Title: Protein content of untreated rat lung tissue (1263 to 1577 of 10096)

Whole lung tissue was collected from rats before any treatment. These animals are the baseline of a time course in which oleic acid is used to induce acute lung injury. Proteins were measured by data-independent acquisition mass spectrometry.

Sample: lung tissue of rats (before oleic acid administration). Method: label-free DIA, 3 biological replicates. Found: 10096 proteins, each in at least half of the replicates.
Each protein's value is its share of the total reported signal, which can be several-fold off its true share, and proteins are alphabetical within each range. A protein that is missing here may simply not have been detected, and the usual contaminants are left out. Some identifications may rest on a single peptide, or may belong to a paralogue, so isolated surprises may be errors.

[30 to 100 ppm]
- ATP-binding cassette, subfamily G (WHITE), member 3-like 3 (Abcg3l3) [A0A8I6ACK9]
- Putative protein-lysine deacylase ABHD14B (Abhd14b) [Q6DGG1]
- 3-ketoacyl-CoA thiolase A, peroxisomal (Acaa1a) [P21775]
- Acetyl-CoA carboxylase 1 (Acaca) [P11497]
- Acireductone dioxygenase (Adi1) [Q562C9]
- ADP-ribosylhydrolase ARH1 (Adprh) [Q02589]
- Afadin (Afdn) [O35889]
- Anterior gradient 2, protein disulphide isomerase family member (Agr2) [D3ZIA7]
- Angiotensinogen (Agt) [P01015]
- Activator of Hsp90 ATPase activity 1 (Ahsa1) [B0BN63]
- Aminoacyl tRNA synthase complex-interacting multifunctional protein 2 (Aimp2) [Q32PX2]
- AH receptor-interacting protein (Aip) [Q5FWY5]
- Aldehyde dehydrogenase family 3 member B1 (Aldh3b1) [Q5XI42]
- Delta-1-pyrroline-5-carboxylate dehydrogenase, mitochondrial (Aldh4a1) [P0C2X9]
- Alkaline phosphatase, tissue-nonspecific isozyme (Alpl) [P08289]
- Ankyrin-3 (Ank3) [O70511]
- Acidic leucine-rich nuclear phosphoprotein 32 family member E (Anp32e) [Q5XIE0]
- AP-1 complex subunit gamma (Ap1g1) [A0A8I6ARE9]
- AP complex subunit sigma (Ap1s2) [A0A8I5ZVG9]
- Acylamino-acid-releasing enzyme (Apeh) [P13676]
- Apoptosis inhibitor 5 (Api5) [B1WC49]
- Amyloid-beta precursor protein (App) [P08592]
- ADP-ribosylation factor like GTPase 8A (Arl8a) [D3ZPP2]
- Actin-related protein 2/3 complex subunit 1B (Arpc1b) [O88656]
- Argininosuccinate synthase (Ass1) [P09034]
- Atlastin-3 (Atl3) [Q0ZHH6]
- Endoplasmic reticulum transmembrane helix translocase (Atp13a1) [G3V7I3]
- ATP synthase F(0) complex subunit C1, mitochondrial (Atp5mc1/Atp5mc2/Atp5mc3) [Q06645]
- ATP synthase F(0) complex subunit e, mitochondrial (Atp5me) [P29419]
- V-type proton ATPase subunit G (Atp6v1g1) [A0A8I6B3N3]
- Ataxin 2-like (Atxn2l) [A0A0G2JYE0]
- Zinc-alpha-2-glycoprotein (Azgp1) [Q63678]
- Bridging integrator 2 (Bin2) [Q68FR2]
- BRICK1 subunit of SCAR/WAVE actin nucleating complex (Brk1) [D3ZUP5]
- Basigin (Bsg) [P26453]
- Calpain-1 catalytic subunit (Capn1) [P97571]
- Calcium-regulated heat stable protein 1 (Carhsp1) [Q9WU49]
- Calsequestrin-2 (Casq2) [P51868]
- Calpastatin (Cast) [P27321]
- Caveolae-associated protein 3 (Cavin3) [Q9Z1H9]
- Cell cycle and apoptosis regulator 2 (Ccar2) [F1LM55]
- PAT complex subunit CCDC47 (Ccdc47) [Q5U2X6]
- ADP-ribosyl cyclase/cyclic ADP-ribose hydrolase 1 (Cd38) [Q64244]
- CD44 antigen (Cd44) [P26051]
- Cdc42 effector protein 1 (Cdc42ep1) [A1A5P0]
- Complement factor I (Cfi) [Q9WUW3]
- DNA helicase (Chd4) [E9PU01]
- Charged multivesicular body protein 4B (Chmp4b) [A0A8I5ZP83]
- Cyclin-dependent kinase 2-interacting protein (Cinp) [F7F444]
- Chloride channel protein (Clcn6) [D4A3H5]
- Claudin-7 (Cldn7) [Q9Z1L1]
- Clusterin (Clu) [P05371]
- Chemerin-like receptor 1 (Cmklr1) [O35786]
- UMP-CMP kinase (Cmpk1) [Q4KM73]
- Collagen alpha-1(I) chain (Col1a1) [P02454]
- procollagen galactosyltransferase (Colgalt1) [A6K9X0]
- COMM domain containing 2 (Commd2) [D3ZLN7]
- COP9 signalosome complex subunit 4 (Cops4) [Q68FS2]
- COP9 signalosome subunit 7A (Cops7a) [A0A8I5ZU93]
- Coronin-7 (Coro7) [O35828]
- Copine-1 (Cpne1) [D4A1R8]
- Carnitine O-palmitoyltransferase 2, mitochondrial (Cpt2) [P18886]
- Crk-like protein (Crkl) [Q5U2U2]
- Lambda-crystallin homolog (Cryl1) [Q811X6]
- Cysteine sulfinic acid decarboxylase (Csad) [Q64611]
- Exportin-2 (Cse1l) [D3ZPR0]
- Casein kinase II subunit beta (Csnk2b) [P67874]
- Cystatin-C (Cst3) [P14841]
- Carboxypeptidase (Ctsa) [A0A8I6ARV9]
- Cytoglobin (Cygb) [Q921A4]
- Cytochrome P450 2F2 (Cyp2f2) [O35293]
- m7GpppX diphosphatase (Dcps) [Q8K4F7]
- Dynactin subunit 1 (Dctn1) [P28023]
- Dynactin subunit 3 (Dctn3) [A0A8I5YB95]
- L-xylulose reductase (Dcxr) [Q920P0]
- RNA helicase (Ddx19b) [A0A8I6GAE6]
- Dehydrogenase/reductase 1 (Dhrs1) [Q6AXY8]
- Direct IAP-binding protein with low pI (Diablol1) [D4A7Z5]
- DnaJ homolog subfamily A member 1 (Dnaja1) [P63036]
- DnaJ homolog subfamily B member 11 (Dnajb11) [Q6TUG0]
- DnaJ homolog subfamily C member 8 (Dnajc8) [Q642C0]
- Protein Dr1 (Dr1) [Q5XI68]
- Dystrobrevin beta (Dtnb) [P84060]
- Cytoplasmic dynein 1 intermediate chain 2 (Dync1i2) [Q62871]
- Dynein light chain 2, cytoplasmic (Dynll2) [Q78P75]
- Endothelin-converting enzyme 1 (Ece1) [P42893]
- Enoyl CoA hydratase domain containing 2 (Echdc2) [D3ZIL6]
- Endothelial cell surface expressed chemotaxis and apoptosis regulator (Ecscr) [M0RCJ4]
- Elongation factor 1-alpha 2 (Eef1a2) [P62632]
- Ephrin-B1 (Efnb1) [P52796]
- Eukaryotic translation initiation factor 4C (Eif1ax) [A0A8I6A8I7]
- Eukaryotic translation initiation factor 2 subunit 2 (Eif2s2) [A6KI11]
- Eukaryotic translation initiation factor 3 subunit B (Eif3b) [Q4G061]
- Eukaryotic translation initiation factor 3 subunit F (Eif3f) [D4AC36]
- Eukaryotic translation initiation factor 4 gamma 2 (Eif4g2) [A0A8I6A1T4]
- Eukaryotic translation initiation factor 5 (Eif5) [Q07205]
- Elongin-C (Eloc) [P83941]
- Endonuclease domain containing 1 (Endod1) [D3ZIP8]
- Glutamyl aminopeptidase (Enpep) [P50123]
- Ig-like domain-containing protein (ENSRNOG00000062976) [F1LYU3]
- THIF-type NAD/FAD binding fold domain-containing protein (ENSRNOG00000064024) [A0A8I5ZU42]
- Late endosomal/lysosomal adaptor, MAPK and MTOR activator 2 (ENSRNOG00000066475) [A0A1B0GWT7]
- Epithelial cell adhesion molecule (Epcam) [O55159]
- Enhancer of rudimentary homolog (Erh) [B2RYQ5]
- Erlin-2 (Erlin2) [B5DEH2]
- Eukaryotic peptide chain release factor subunit 1 (Etf1) [Q5U2Q7]
- Family with sequence similarity 98, member B (Fam98b) [D4AE02]
- Phenylalanine--tRNA ligase alpha subunit (Farsa) [Q505J8]
- Peptidyl-prolyl cis-trans isomerase FKBP8 (Fkbp8) [Q3B7U9]
- protein-ribulosamine 3-kinase (Fn3krp) [B2RYN1]
- G3BP stress granule assembly factor 1 (G3bp1) [D3ZYS7]
- Glycine--tRNA ligase (Gars1) [Q5I0G4]
- Trifunctional purine biosynthetic protein adenosine-3 (Gart) [G3V918]
- Guanylate-binding protein 2 (Gbp2) [Q63663]
- Glutaredoxin-3 (Glrx3) [Q9JLZ1]
- Guanine nucleotide-binding protein subunit alpha-13 (Gna13) [Q6Q7Y5]
- Guanine nucleotide-binding protein subunit beta-4 (Gnb4) [O35353]
- COP9 signalosome complex subunit 1 (Gps1) [P97834]
- Alanine aminotransferase 1 (Gpt) [P25409]
- Phospholipid hydroperoxide glutathione peroxidase (Gpx4) [P36970]
- Growth factor receptor-bound protein 2 (Grb2) [P62994]
- Glutathione S-transferase A6 (Gsta6) [Q6AXY0]
- General transcription factor IIH subunit 3 (Gtf2h3) [Q561R7]
- H1.10 linker histone (H1f10) [D3ZIX4]
- Very-long-chain (3R)-3-hydroxyacyl-CoA dehydratase (Hacd3) [D4ABI7]
- Hepatoma-derived growth factor-related protein 2 (Hdgfl2) [Q925G1]
- Probable E3 ubiquitin-protein ligase HERC4 (Herc4) [Q5PQN1]
- Hepatocyte growth factor-regulated tyrosine kinase substrate (Hgs) [Q9JJ50]
- Hemicentin 1 (Hmcn1) [F1M4Q3]
- Hydroxymethylglutaryl-CoA lyase, mitochondrial (Hmgcl) [P97519]
- Heterogeneous nuclear ribonucleoprotein H (Hnrnph1) [Q8VHV7]
- Heterogeneous nuclear ribonucleoprotein H2 (Hnrnph2) [Q6AY09]
- Heterogeneous nuclear ribonucleoprotein L-like (Hnrnpll) [D4A3E1]
- Heterogeneous nuclear ribonucleoprotein U-like 1 (Hnrnpul1) [D4A962]
- Very-long-chain 3-oxoacyl-CoA reductase (Hsd17b12) [Q6P7R8]
- Heat shock protein 105 kDa (Hsph1) [Q66HA8]
- Hypoxia up-regulated protein 1 (Hyou1) [Q63617]
- Intercellular adhesion molecule 2 (Icam2) [Q6AXM6]
- Ig gamma-2B chain C region (Igh-1a) [P20761]
- Immunoglobulin heavy constant epsilon (Ighm) [A0A8I5YC45]
- Immunoglobulin superfamily, member 3 (Igsf3) [A0A0G2K7L2]
- Interleukin enhancer-binding factor 3 (Ilf3) [Q9JIL3]
- Inositol polyphosphate-1-phosphatase (Inpp1) [A6INV6]
- IST1 homolog (Ist1) [Q568Z6]
- Inositol-3-phosphate synthase 1 (Isyna1) [Q6AYK3]
- Integrin beta (Itgb2) [B2RYB8]
- Integrin beta-3 (Itgb3) [Q8R2H2]
- Inter-alpha-trypsin inhibitor heavy chain 2 (Itih2) [A0A8I5ZVC4]
- KH domain-containing, RNA-binding, signal transduction-associated protein 1 (Khdrbs1) [Q91V33]
- Kinesin family member 13B (Kif13b) [A0A0G2K8Z9]
- Kinesin-1 heavy chain (Kif5b) [Q2PQA9]
- Kinectin 1 (Ktn1) [A0A8I6A4W2]
- trans-L-3-hydroxyproline dehydratase (L3hypdh) [D3ZV91]
- Laminin subunit beta-2 (Lamb2) [P15800]
- Laminin subunit gamma 1 (Lamc1) [F1MAA7]
- Lysosome-associated membrane glycoprotein 2 (Lamp2) [P17046]
- Lysosome-associated membrane glycoprotein 3 (Lamp3) [Q5XI99]
- leucine--tRNA ligase (Lars1) [Q5PPJ6]
- Mitochondrial proton/calcium exchanger protein (Letm1) [Q5XIN6]
- Lipase maturation factor 2 (Lmf2) [A1L1J9]
- Leucine-rich repeat-containing protein 57 (Lrrc57) [Q5FVI3]
- Lymphocyte antigen 6B (Ly6b) [Q63317]
- Acyl-protein thioesterase 1 (Lypla1) [P70470]
- Methionine--tRNA ligase, cytoplasmic (Mars1) [D3Z941]
- Methionine adenosyltransferase 2 subunit beta (Mat2b) [Q5U2R0]
- Matrin-3 (Matr3) [P43244]
- Mitochondrial antiviral-signaling protein (Mavs) [Q66HG9]
- Methylmalonyl CoA epimerase (Mcee) [A0A8I5YC26]
- Magnesium-dependent phosphatase 1 (Mdp1) [D4A4U3]
- NADP-dependent malic enzyme (Me1) [P13697]
- LRP chaperone MESD (Mesd) [Q5U2R7]
- Mannosyl-oligosaccharide glucosidase (Mogs) [O88941]
- Mitochondrial pyruvate carrier 2 (Mpc2) [P38718]
- Myosin phosphatase Rho-interacting protein (Mprip) [Q9ERE6]
- Cytochrome c oxidase subunit 1 (Mt-co1) [P05503]
- Metastasis associated 1 family, member 2 (Mta2) [F7F888]
- Myosin heavy chain 14 (Myh14) [F1LNF0]
- Unconventional myosin-Id (Myo1d) [Q63357]
- Alpha-soluble NSF attachment protein (Napa) [P54921]
- Gamma-soluble NSF attachment protein (Napg) [A0A0G2K350]
- NAD(P)H-hydrate epimerase (Naxe) [B0BNM1]
- Neurobeachin-like 1 (Nbeal1) [A0A8I5ZZR5]
- Nuclear cap-binding protein subunit 1 (Ncbp1) [Q56A27]
- Neutral cholesterol ester hydrolase 1 (Nceh1) [B2GV54]
- Cytoplasmic protein (Nck1) [B2RZ33]
- NADH dehydrogenase [ubiquinone] 1 alpha subcomplex subunit 11 (Ndufa11) [Q80W89]
- NADH dehydrogenase [ubiquinone] 1 beta subcomplex subunit 11, mitochondrial (Ndufb11) [D4A7L4]
- NADH dehydrogenase [ubiquinone] iron-sulfur protein 2, mitochondrial (Ndufs2) [Q641Y2]
- Nuclear factor NF-kappa-B p105 subunit (Nfkb1) [Q63369]
- Na(+)/H(+) exchange regulatory cofactor NHE-RF1 (Nherf1) [Q9JJ19]
- NHL repeat containing 2 (Nhlrc2) [D3ZLM5]
- Omega-amidase NIT2 (Nit2) [Q497B0]
- Nucleoside diphosphate kinase A (Nme1) [Q05982]
- NmrA-like family domain-containing protein 1 (Nmral1) [P86172]
- COUP transcription factor 2 (Nr2f2) [O09018]
- Nuclear transport factor 2 (Nutf2) [P61972]
- Ornithine aminotransferase, mitochondrial (Oat) [P04182]
- Serine/threonine-protein kinase OSR1 (Oxsr1) [A0A8I5ZNK2]
- Ig gamma-2C chain C region (P20762)
- Poly(A) binding protein, nuclear 1 (Pabpn1) [G3V7Z8]
- Platelet-activating factor acetylhydrolase 2, cytoplasmic (Pafah2) [P83006]
- Par-6 family cell polarity regulator beta (Pard6b) [D4A2F2]
- Parp3 [Q5U2U3]
- Protocadherin 1 (Pcdh1) [A0A0G2K6T9]
- Xaa-Pro dipeptidase (Pepd) [Q5I0D7]
- Prefoldin subunit 6 (Pfdn6) [Q6MGC4]
- Phosphoglucomutase-1 (Pgm1) [P38652]
- Serine/threonine-protein kinase N1 (Pkn1) [Q63433]
- Phospholipase B-like 1 (Plbd1) [Q5U2V4]
- 1-phosphatidylinositol 4,5-bisphosphate phosphodiesterase beta-3 (Plcb3) [Q99JE6]
- 1-phosphatidylinositol 4,5-bisphosphate phosphodiesterase beta-4 (Plcb4) [Q9QW07]
- 1-phosphatidylinositol 4,5-bisphosphate phosphodiesterase gamma-2 (Plcg2) [P24135]
- Phospholamban (Pln) [P61016]
- CXC chemokine RTCK1 (Ppbp) [A6KKE5]
- Peptidyl-prolyl cis-trans isomerase (Ppic) [Q6AYQ9]
- Protein phosphatase 1G (Ppm1g) [F1LNI5]
- Phosphoribosyl pyrophosphate synthase-associated protein 2 (Prpsap2) [O08618]
- Proteasome subunit beta type-5 (Psmb5) [P28075]
- Proteasome (Prosome, macropain) 26S subunit, non-ATPase, 14 (Psmd14) [Q4V8E2]
- 26S proteasome non-ATPase regulatory subunit 4 (Psmd4) [A6K2U1]
- 26S proteasome non-ATPase regulatory subunit 5 (Psmd5) [G3V8G2]
- Prostaglandin reductase 2 (Ptgr2) [Q5BK81]
- Tyrosine-protein phosphatase non-receptor type 11 (Ptpn11) [P41499]
- Tyrosine-protein phosphatase non-receptor type 6 (Ptpn6) [P81718]
- Receptor-type tyrosine-protein phosphatase C (Ptprc) [P04157]
- Peroxidasin (Pxdn) [A0A0G2JWB6]
- Glycogen phosphorylase, liver form (Pygl) [P09811]
- Queuosine 5'-phosphate N-glycosylase/hydrolase (Qng1) [F7FM32]
- Histone-binding protein RBBP7 (Rbbp7) [Q71UF4]
- RNA binding motif protein 25 (Rbm25) [A0A8I6GMR5]
- RNA-binding protein 8A (Rbm8a) [Q27W01]
- Regulator of chromosome condensation 2 (Rcc2) [F1LVV4]
- Reticulocalbin-3 (Rcn3) [I6L9G5]
- Interferon-inducible GTPase 1-like (RGD1309362) [F7F0H6]
- 2-iminobutanoate/2-iminopropanoate deaminase (Rida) [P52759]
- E3 ubiquitin-protein ligase RNF114 (Rnf114) [Q6J2U6]
- Rho-associated protein kinase 1 (Rock1) [Q63644]
- Large ribosomal subunit protein uL23 (Rpl23a) [P62752]
- Large ribosomal subunit protein eL28 (Rpl28) [P17702]
- Large ribosomal subunit protein eL36 (Rpl36) [P39032]
- Ribosomal protein S6 kinase (Rps6ka3) [D3Z8E0]
- RAS related 2 (Rras2) [Q5BJU0]
- Ribosome binding protein 1 (Rrbp1) [F1M853]
- Rano class II histocompatibility antigen, B-1 beta chain (RT1-Bb) [P29826]
- RNA transcription, translation and transport factor protein (Rtraf) [F7EMB2]
- Phosphatidylinositol-3-phosphatase SAC1 (Sacm1l) [Q9ES21]
- Sorting and assembly machinery component 50 homolog (Samm50) [Q6AXV4]
- Serine--tRNA ligase, cytoplasmic (Sars1) [Q6P799]
- Secretory carrier-associated membrane protein (Scamp2) [A0A8I6GL39]
- Saccharopine dehydrogenase-like oxidoreductase (Sccpdh) [Q6AY30]
- SEC23 interacting protein (Sec23ip) [G3V8Q8]
- Septin-8 (Septin8) [B0BNF1]
- SERPINE1 mRNA-binding protein 1 (Serbp1) [Q6AXS5]
- Serpin family A member 4 (Serpina4) [Q5M8C3]
- Splicing factor 3b, subunit 1 (Sf3b1) [G3V7T6]
- Surfactant protein C (Sftpc) [P11685]
- Pulmonary surfactant-associated protein D (Sftpd) [P35248]
- SH3 domain containing 21 (Sh3d21) [A0A8I6AJ24]
- Solute carrier family 12 member 4 (Slc12a4) [Q63632]
- Equilibrative nucleoside transporter 1 (Slc29a1) [O54698]
- STE20-like serine/threonine-protein kinase (Slk) [O08815]
- Structural maintenance of chromosomes protein 1A (Smc1a) [Q9Z1M9]
- Small nuclear ribonucleoprotein-associated protein B (Snrpb) [P17136]
- Small nuclear ribonucleoprotein Sm D1 (Snrpd1) [A6KNE7]
- Sorting nexin-1 (Snx1) [Q99N27]
- Proto-oncogene tyrosine-protein kinase Src (Src) [Q9WUD9]
- Signal recognition particle receptor subunit beta (Srprb) [Q4FZX7]
- Arsenite-resistance protein 2 (Srrt) [A0A8I6AM26]
- Signal transducer and activator of transcription (Stat2) [F7EYG9]
- Serine/threonine-protein kinase 24 (Stk24) [B0LT89]
- Serine-threonine kinase receptor-associated protein (Strap) [Q5XIG8]
- Syntaxin-12 (Stx12) [G3V7P1]
- Tubulin folding cofactor B (Tbcb) [Q1RP74]
- Transcription elongation factor A protein 1 (Tcea1) [Q4KLL0]
- Transcription elongation regulator 1 (Tcerg1) [D3ZTL0]
- Testin (Tes) [Q2LAP6]
- Metalloproteinase inhibitor 3 (Timp3) [P48032]
- Transmembrane 9 superfamily member (Tm9sf3) [A0A8I6A822]
- Transmembrane emp24 domain-containing protein 10 (Tmed10) [Q63584]
- Transmembrane p24 trafficking protein 4 (Tmed4) [G3V6N2]
- Transmembrane emp24 domain-containing protein 5 (Tmed5) [Q6AXN3]
- Tropomodulin 3 (Tmod3) [A6I1D5]
- protein disulfide-isomerase (Tmx3) [M0R402]
- Troponin I, cardiac muscle (Tnni3) [P23693]
- Transportin 1 (Tnpo1) [A0A8I6AG33]
- Target of myb1 like 2 membrane trafficking protein (Tom1l2) [A0A8I5ZP70]
- Tumor protein D52 (Tpd52) [F1MAB9]
- Heat shock protein 75 kDa, mitochondrial (Trap1) [Q5XHZ0]
- Trafficking protein particle complex subunit 4 (Trappc4) [Q69BT7]
- Cdc42-interacting protein 4 (Trip10) [P97531]
- Tumor susceptibility gene 101 protein (Tsg101) [Q6IRE4]
- Tubulin alpha-8 chain (Tuba8) [Q6AY56]
- Twinfilin actin-binding protein 2 (Twf2) [B0BMY7]
- Uveal autoantigen with coiled-coil domains and ankyrin repeats (Uaca) [D3ZGS5]
- SUMO-activating enzyme subunit 2 (Uba2) [A0A8I6A3Z5]
- Ubiquilin 2 (Ubqln2) [D4AA63]
- UBX domain-containing protein 1 (Ubxn1) [Q499N6]
- Mitochondrial brown fat uncoupling protein 1 (Ucp1) [P04633]
- Cytochrome b-c1 complex subunit 6, mitochondrial (Uqcrh) [Q5M9I5]
- Ubiquitin carboxyl-terminal hydrolase (Usp14) [A0A8I5ZY29]
- Ubiquitin carboxyl-terminal hydrolase (Usp5) [D3ZVQ0]
- ubiquitinyl hydrolase 1 (Usp9x) [A0A0G2K2C7]
- Vesicle-associated membrane protein-associated protein B (Vapb) [Q9Z269]
- Valine--tRNA ligase (Vars1) [Q04462]
- Vasodilator-stimulated phosphoprotein (Vasp) [F7EWC1]
- Vitamin K epoxide reductase complex subunit 1 (Vkorc1) [Q6TEK4]
- Vacuolar ATPase assembly factor VMA21 (Vma21) [D3ZM03]
- Vacuolar protein sorting-associated protein 29 (Vps29) [B2RZ78]
- Vacuolar protein sorting-associated protein 4A (Vps4a) [Q793F9]
- vesicle-fusing ATPase (Vps4b) [A0A8I6GH80]
- Visinin-like protein 1 (Vsnl1) [P62762]
- Vesicle trafficking 1 (Vta1) [A0A8I6A5Y0]
- WD repeat domain 59 (Wdr59) [A0A8I6G9F8]
- Exportin-1 (Xpo1) [Q80U96]
- Tyrosine--tRNA ligase, cytoplasmic (Yars1) [Q4KM49]